# APC – APC regulator of WNT signaling pathway, Gallus gallus

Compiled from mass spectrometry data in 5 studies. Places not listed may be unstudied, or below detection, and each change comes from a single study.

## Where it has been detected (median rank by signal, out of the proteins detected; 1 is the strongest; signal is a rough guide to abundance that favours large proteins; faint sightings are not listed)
- brain; #3000 of 6300 (1 study)
- bursa of Fabricius (Gallus gallus with Reticuloendotheliosis virus); #2800 of 5600 (1 study)
- DT40 cells; #3300 of 6100 (1 study)
- midbrain; #3900 of 5800 (1 study)

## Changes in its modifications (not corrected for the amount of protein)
- S2544 phosphorylation (A0A1D5PC88): 4 h incubation at 37.8 °C vs diapause, in chicken embryos (blastoderm): 1.5-fold lower (n=3)